DDAH1 (Dimethylarginine dimethylaminohydrolase 1) in Cavia porcellus

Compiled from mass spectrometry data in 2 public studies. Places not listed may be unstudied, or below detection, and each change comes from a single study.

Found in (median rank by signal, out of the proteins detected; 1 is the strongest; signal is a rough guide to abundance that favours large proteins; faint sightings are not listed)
cochlea [no. 310 of 1300 (1 study)]
retina [no. 930 of 6600 (1 study)]
choroid [no. 1200 of 6700 (1 study)]
sclera [no. 1300 of 6100 (1 study)]